Tb927.1.1380, serine/threonine protein phosphatase 2A regulatory subunit, putative in Trypanosoma brucei

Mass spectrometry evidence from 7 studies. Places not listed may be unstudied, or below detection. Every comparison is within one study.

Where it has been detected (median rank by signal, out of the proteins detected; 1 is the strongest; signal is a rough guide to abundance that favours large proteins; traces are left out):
- bloodstream form [#1000 of 3900 (1 study)]
- bloodstream-form parasites (Trypanosoma brucei brucei with Mus musculus) [#1200 of 5300 (1 study)]
- cultured cells [#1100 of 3600 (5 studies, 920 to 1900)]